**Homo sapiens SP9, Transcription factor Sp9**

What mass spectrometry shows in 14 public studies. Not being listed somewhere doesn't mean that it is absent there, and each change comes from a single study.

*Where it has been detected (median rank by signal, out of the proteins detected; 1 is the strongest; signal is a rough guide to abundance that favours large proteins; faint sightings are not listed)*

- THP-1 cells; rank 2900 of 6400 (3 studies, 2800 to 4300)
- PANC-1 cells; rank 3500 of 7800 (1 study)
- VL-17A cells; rank 3600 of 6100 (1 study)
- trophectoderm-like cells; rank 5000 of 8600 (1 study)
- D283 Med cells; rank 5600 of 9600 (1 study)
- A549 cells; rank 5700 of 8700 (2 studies, 5400 to 6000)
- iPSC-derived dopaminergic neurons; rank 6000 of 8800 (1 study)

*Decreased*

- A. baumannii outer membrane vesicles (100 μg/ml, 3 h) vs PBS [human A549 lung epithelial cells]: 1.6x (n=5)
- doxycycline-induced SPG7 E409Q vs uninduced (DMSO) [human HEK cells with inducible His-tagged SPG7]: 1.9x (n=5)
- 10 nM R1881 vs ethanol vehicle [human LNCaP cells grown in charcoal-stripped serum medium]: 1.6x (n=3)
- 2% DMSO vs N2B27 medium without DMSO [human naive pluripotent stem cells differentiated in 2D culture toward trophectoderm]: 2.6x

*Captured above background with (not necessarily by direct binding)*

- SH-SZT2 pull-down (starved) vs SH-GFP pull-down [anti-Strep pull-downs from human HEK293 Flp-In T-REx cells inducibly expressing SH-tagged bait]: 7.9x (n=6)
- N-terminal BirA-PAX3-FOXO1 proximity labelling vs BirA alone [streptavidin pull-downs of biotinylated proteins from human HEK293T cells]: quantified only in N-BirA PAX3-FOXO1 (n=4)
- C-terminal BirA-PAX3-FOXO1 proximity labelling vs BirA alone [streptavidin pull-downs of biotinylated proteins from human HEK293T cells]: quantified only in C-BirA PAX3-FOXO1 (n=4)